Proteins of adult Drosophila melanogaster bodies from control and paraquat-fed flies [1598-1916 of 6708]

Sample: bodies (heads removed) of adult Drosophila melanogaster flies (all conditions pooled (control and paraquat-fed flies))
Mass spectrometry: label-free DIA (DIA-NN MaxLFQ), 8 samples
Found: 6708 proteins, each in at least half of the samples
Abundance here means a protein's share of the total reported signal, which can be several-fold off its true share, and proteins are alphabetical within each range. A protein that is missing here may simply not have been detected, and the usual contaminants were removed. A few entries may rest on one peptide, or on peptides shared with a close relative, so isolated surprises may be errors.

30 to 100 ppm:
gene	name
15010468	Haloacid dehalogenase-like hydrolase domain-containing protein 2
38C.55	Lysosomal Pro-X carboxypeptidase
ABCB7	ATP binding cassette subfamily B member 7, isoform A
Acsf2	Medium-chain acyl-CoA ligase ACSF2, mitochondrial
AhcyL1	Adenosylhomocysteinase-like 1
Alp2	Alkaline phosphatase
alph	Alphabet, isoform E
alpha-Est3	Alpha-Esterase-3, isoform A
alpha-Est5	Alpha-Esterase-5, isoform B
alphaSnap	Alpha-soluble NSF attachment protein
alt	Aluminum tubes, isoform G
anon-EST:Posey113	LD13611p
Apoltp	Apolipoprotein lipid transfer particle
ArfGAP3	ADP-ribosylation factor GTPase activating protein 3, isoform H
Arl8	ADP-ribosylation factor-like protein 8
Arp10	Actin-related protein 10, isoform A
Arp2	Actin-related protein 2
Arpc3A	Actin-related protein 2/3 complex subunit 3
Ass	Argininosuccinate synthase
ATPsynCF6	ATP synthase-coupling factor 6, mitochondrial
BcDNA:AT30027	FI08349p
BcDNA:RE21592	Uncharacterized protein
BcDNA:RH42907	MIP21654p
betaTry	Trypsin beta
blp	Mitochondrial import inner membrane translocase subunit Tim16
bnb	Protein bangles and beads
bol	Protein boule
bs13c01.y1	Mitochondrial 18 kDa protein
bsk	Stress-activated protein kinase JNK
btv	Cytoplasmic dynein 2 heavy chain 1
c12.2	C12.2, isoform B
CAH7	Carbonic anhydrase
CalpA	Calpain-A
caps	Capricious, isoform E
Cdep	Moesin/ezrin/radixin homolog 1
CG10135	MIP06012p
CG11005	LD44221p
CG11134	Probable methylthioribulose-1-phosphate dehydratase
CG13657	IP12282p
CG1598	ATPase ASNA1 homolog
CG17726	Protein arginine methyltransferase NDUFAF7 homolog, mitochondrial
CG18512	Uncharacterized protein, isoform B
CG2061	LanC-like protein 3 homolog
CG2640	GH28833p
CG30022;CG30023	Persulfide dioxygenase ETHE1, mitochondrial
CG30291	CDK5RAP3 protein homolog
CG30491;CG30495	NADP-retinol dehydrogenase
CG3107	Presequence protease, mitochondrial
CG32780	Oligopeptide transporter 1
CG43101-RA	MIP29410p1
CG5065	Putative fatty acyl-CoA reductase CG5065
CG6108	Uncharacterized protein, isoform O
CG7483	Eukaryotic initiation factor 4A-III
CG8446-RE	FI15274p1
CG9132	NECAP-like protein CG9132
CG9416-PA	FXNA-like protease
CG9705	Cold shock domain-containing protein CG9705
Chchd2	Coiled-coil-helix-coiled-coil-helix domain containing 2, isoform A
Chmp1	Charged multivesicular body protein 1, isoform A
ChT	High-affinity choline transporter 1
CIAPIN1	Anamorsin homolog
CkIalpha	Casein kinase I isoform alpha
clu	Protein clueless
Coq3	Ubiquinone biosynthesis O-methyltransferase, mitochondrial
Coq6	Ubiquinone biosynthesis monooxygenase COQ6, mitochondrial
cpa	F-actin-capping protein subunit alpha
cpb	F-actin-capping protein subunit beta
Cpr100A	Cuticular protein 100A
Cpr47Ef	Cuticular protein 47Ef, isoform C
crim	UPAR/Ly6 domain-containing protein crim
CT14230	DUF753 domain-containing protein
CT16527	GH04232p
CT19169	GH09241p
CT19307	NAD(+) kinase
Cul4	Cullin 4, isoform A
Cyp12a5	Probable cytochrome P450 12a5, mitochondrial
Cyp12b2	Probable cytochrome P450 12b2, mitochondrial
Cyp312a1	Probable cytochrome P450 312a1
Cyp4d21	Probable cytochrome P450 4d21
Cys	Cystatin-like protein
D1	Chromosomal protein D1
Dad1	Dolichyl-diphosphooligosaccharide--protein glycosyltransferase subunit DAD1
Dbp80	DEAD-box helicase Dbp80
DCTN2-p50	Dynactin subunit 2
DENR	Density-regulated protein homolog
Dhc93AB	Dynein heavy chain at 93AB, isoform C
Dmel\CG10467	Aldose 1-epimerase
Dmel\CG10472	RE65433p
Dmel\CG10562	GH10454p
Dmel\CG11200	Carbonyl reductase, isoform A
Dmel\CG11737	RE12402p
Dmel\CG11811	Guanylate kinase
Dmel\CG13026	Uncharacterized protein, isoform B
Dmel\CG1324	GH11587p
Dmel\CG13658	CHK domain-containing protein
Dmel\CG14445	Uncharacterized protein, isoform C
Dmel\CG15498	AT03531p
Dmel\CG17118	DUF667 domain-containing protein
Dmel\CG17121	RH48101p
Dmel\CG17292	GH01208p
Dmel\CG17349	GH16267p
Dmel\CG17544	Acyl-coenzyme A oxidase
Dmel\CG17562	Fatty acyl-CoA reductase
Dmel\CG17593	Coiled-coil domain-containing protein 47
Dmel\CG1902	SD04017p
Dmel\CG1983	Pyridoxal phosphate homeostasis protein
Dmel\CG2059	sn-1-specific diacylglycerol lipase ABHD11
Dmel\CG2127	AT21693p
Dmel\CG2663	Uncharacterized protein, isoform A
Dmel\CG30376	AT13886p
Dmel\CG31103	MFS domain-containing protein
Dmel\CG3335	RRM domain-containing protein
Dmel\CG34117	Protein FMC1 homolog
Dmel\CG34132	Mitochondrial import inner membrane translocase subunit
Dmel\CG3663	Isochorismatase domain-containing protein 1
Dmel\CG4020	Fatty acyl-CoA reductase
Dmel\CG4174	Uncharacterized protein, isoform D
Dmel\CG4377	GH06474p
Dmel\CG4408	Zinc carboxypeptidase A 1
Dmel\CG4592	Enoyl-CoA delta isomerase 1, mitochondrial
Dmel\CG4669	FI09606p
Dmel\CG4872	Ketimine reductase mu-crystallin
Dmel\CG5217	AT22194p
Dmel\CG5597	GH04238p
Dmel\CG6067	Peptidase S1 domain-containing protein
Dmel\CG6230	FI03653p
Dmel\CG6465	N-acyl-L-amino-acid amidohydrolase
Dmel\CG6984	Enoyl-CoA hydratase domain-containing protein 3, mitochondrial
Dmel\CG7382	Mitochondrial import inner membrane translocase subunit Tim21
Dmel\CG7632	SD17025p
Dmel\CG7695	GEO10850p1
Dmel\CG7755	FI08254p1
Dmel\CG8187	LD35843p
Dmel\CG8298	Glycerol kinase
Dmel\CG8323	RE38146p
Dmel\CG8360	Cytidine deaminase
Dmel\CG8813	GH27752p
Dmel\CG9259	IP12580p1
Dmel\CG9451	GH28721p
DnaJ-1	DnaJ protein homolog 1
Dnali1	Putative inner dynein arm light chain, axonemal
DPCoAC	Dephosphocoenzyme A carrier, isoform A
eas	Ethanolamine kinase
EG:103E12.2	GH18858p
EG:BACR42I17.2	EG:BACR42I17.2 protein
eIF1	Eukaryotic translation initiation factor eIF1
eIF2Balpha	eIF-2B GDP-GTP exchange factor subunit alpha
eIF3g1	Eukaryotic translation initiation factor 3 subunit G-1
eIF4G1	Eukaryotic translation initiation factor 4G1, isoform B
Elp5	Elongator complex protein 5
emb	Exportin-1
EMC1	ER membrane protein complex subunit 1
EndoB	Endophilin-A
eRF1	Eukaryotic peptide chain release factor subunit 1
ERp44	Endoplasmic reticulum protein 44, isoform A
fan	AT11025p
Fit2	Fermitin 2
Fmr1	Fragile X messenger ribonucleoprotein 1 homolog
fon	Fondue, isoform B
Fpps	Farnesyl pyrophosphate synthase
Fum3	Fumarate hydratase
Galphaq	G protein alpha q subunit
Galphas	G protein alpha s subunit
Gcat	2-amino-3-ketobutyrate coenzyme A ligase, mitochondrial
Gclc	Glutamate--cysteine ligase
GCS1	Glucosidase 1, isoform B
GCS2beta	Glucosidase 2 subunit beta
gish	Gilgamesh, isoform L
Gpat4	Glycerol-3-phosphate acyltransferase 4, isoform D
GstE1	GH14654p
GstE7	Glutathione S transferase E7
GstO1	Glutathione S transferase O1
His2A	Histone H2A
HisRS	Histidine--tRNA ligase
Hml	Hemolectin, isoform A
Hrs	Hepatocyte growth factor-regulated tyrosine kinase substrate
Ide	Insulin-degrading enzyme
Idgf1	Chitinase-like protein Idgf1
Inx3	Innexin inx3
Irp-1A	Citrate hydro-lyase
IscU	Iron-sulfur cluster assembly enzyme IscU
janA	Sex-regulated protein janus-A
janB	Sex-regulated protein janus-B
JhI-26	Juvenile hormone-inducible protein 26
Jon99Cii/Jon99Ciii	Serine protease 1
kl-3	Male fertility factor kl3
Klc	Kinesin light chain
Klp59D	FI21273p1
kst	Karst, isoform E
kune	Kune-kune
l(1)G0289	LD40707p
l(3)80Fj	Lethal (3) 80Fj, isoform A
lap	Phosphatidylinositol-binding clathrin assembly protein LAP
LeuRS	Leucyl-tRNA synthetase
Lipt1	LD05679p
Lis-1	Lissencephaly-1 homolog
Lnpk	Endoplasmic reticulum junction formation protein lunapark
Lsp1beta	Larval serum protein 1 beta chain
lva	Protein lava lamp
LysRS	Lysine--tRNA ligase
MagR	Iron-sulfur cluster assembly 1 homolog, mitochondrial
MAP1A	Methionine aminopeptidase
MCTS1	Malignant T-cell-amplified sequence 1 homolog
me31B	ATP-dependent RNA helicase me31b
metro	Menage a trois, isoform A
Miga	Mitoguardin
modSP	Modular serine protease
mRpL23	Large ribosomal subunit protein uL23m
mRpS23	Mitochondrial ribosomal protein S23
msk	D-Importin 7/RanBP7
Naxe	NAD(P)H-hydrate epimerase
Ndf	Cytokine-like nuclear factor N-PAC
NdufAF3	NADH dehydrogenase [ubiquinone] 1 alpha subcomplex assembly factor 3
Nep2	Neprilysin-2
Nepl15	FI07649p
Nepl21	Neprilysin-like 21
nes	Lysophospholipid acyltransferase 5
NEST:bs09g01	AT27831p
nis	LP24076p
nmd	GH08677p
Nmdmc	Bifunctional methylenetetrahydrofolate dehydrogenase/cyclohydrolase, mitochondrial
Nmt	Glycylpeptide N-tetradecanoyltransferase
Nop56	Nucleolar protein 56
Nop60B	H/ACA ribonucleoprotein complex subunit 4
Nopp140	Nopp140, isoform E
Npl4	Nuclear protein localization protein 4 homolog
Nplp2	Neuropeptide-like 2
nst	Phosphoacetylglucosamine mutase
NT5E-2	Ecto-5'-nucleotidase 2, isoform A
Nup107	Nuclear pore complex protein Nup107
Nup160	Nuclear pore complex protein Nup160 homolog
Oadh	Probable 2-oxoadipate dehydrogenase complex component E1 homolog
Obp56i	IP02285p
Osbp	Oxysterol-binding protein
OXA1L	BcDNA.GH02220
P58IPK	LD25575p
PAPLA1	LD21067p
par-1	Non-specific serine/threonine protein kinase
Pbgs	Delta-aminolevulinic acid dehydratase
Pex3	Peroxisomal assembly protein PEX3
Pfdn1	GEO07746p1
Pgam5	Serine/threonine-protein phosphatase Pgam5, mitochondrial
pic	DNA damage-binding protein 1
Piezo	Piezo-type mechanosensitive ion channel component
Pis	CDP-diacylglycerol--inositol 3-phosphatidyltransferase
pix	Protein Pixie
poe	Protein purity of essence
pont	RuvB-like helicase 1
Pp1-13C	Serine/threonine-protein phosphatase alpha-3 isoform
Pp2B-14D	Serine/threonine-protein phosphatase 2B catalytic subunit 2
PpD3	Protein-serine/threonine phosphatase
prc	Pericardin
psh	Serine protease persephone
Psi	P-element somatic inhibitor, isoform C
PSMG1	Proteasome assembly chaperone 1
pst	GH06117p
Qsox1	Sulfhydryl oxidase
Qsox4	Sulfhydryl oxidase
Rab3	Ras-related protein Rab-3
Rad23	UV excision repair protein RAD23
Rcd7	FI06002p
Ref1	LD24793p
rin	AT27578p
Roe1	GrpE protein homolog, mitochondrial
Rpe	Ribulose-phosphate 3-epimerase
Rpi	Ribose-5-phosphate isomerase
ry	Xanthine dehydrogenase
salt	FI19428p1
SC35	LD32469p
schlank	LD18904p
Scp2	Calcium-binding protein
scrib	Protein lap4
ScsbetaG	Succinate--CoA ligase
SdhAL	Succinate dehydrogenase [ubiquinone] flavoprotein subunit, mitochondrial
sds22	GH07711p
Sec63	RE14391p
sel	Protein seele
Sfp26Ad	HDC01001
Sfp84E	Seminal fluid protein 84E
SmB	Small nuclear ribonucleoprotein-associated protein B
SMC1	Structural maintenance of chromosomes protein
SmD2	Probable small nuclear ribonucleoprotein Sm D2
Snx3	Sorting nexin-3
SPE	Spaetzle-processing enzyme
Spg7	Paraplegin, isoform A
sqh	Myosin regulatory light chain sqh
Srp72	Signal recognition particle subunit SRP72
Ssb-c31a	RNA polymerase II transcriptional coactivator
stac	Protein unc-13 homolog 4B
svr	Carboxypeptidase D
swm	Zinc finger protein swm
Syx1A	Syntaxin-1A
Tektin-C	Tektin
Tep3	TEP1-F
Tig	Tiggrin
TM4SF	Tetraspanin
TM9SF4	Transmembrane 9 superfamily member
Tmem126	Transmembrane protein 126
Tmem208	Transmembrane protein 208
Tmem70	Transmembrane protein 70 homolog, mitochondrial
TotC	Protein Turandot C
TrpRS-m	Tryptophanyl-tRNA synthetase
Tsp96F	Tetraspanin
Ttc1	Tetratricopeptide repeat protein 1
twf	Twinfilin
UbcE2M	Nedd8-conjugating enzyme UbcE2M
Ude	Uracil-DNA degrading factor, isoform B
Ugt36E1	UDP-glucuronosyltransferase
und	Methionine aminopeptidase 2
UQCR-11	Cytochrome b-c1 complex subunit 6
Usp7	Ubiquitin carboxyl-terminal hydrolase 7
v	Tryptophan 2,3-dioxygenase
vari	FI17352p1
veil	5'-nucleotidase
Vps2	RH72336p
Vps35	Vacuolar protein sorting-associated protein 35
wbl	Protein windbeutel
wdp	Protein windpipe
yellow-b	Protein yellow